**Felis catus ALAD Delta-aminolevulinic acid dehydratase [A0A5F5Y228]**

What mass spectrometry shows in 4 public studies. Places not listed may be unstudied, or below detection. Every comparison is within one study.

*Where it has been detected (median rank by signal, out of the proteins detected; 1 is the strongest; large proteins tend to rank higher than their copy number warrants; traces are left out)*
adipose tissue [rank 66 of 350 (1 study)]
brain [rank 500 of 1300 (1 study)]
connective tissue [rank 720 of 1800 (1 study)]
renal medulla [rank 1000 of 2400 (1 study)]
skeletal muscle [rank 980 of 2100 (1 study)]
renal cortex [rank 1100 of 2600 (1 study)]
oocytes [rank 2100 of 3200 (1 study)]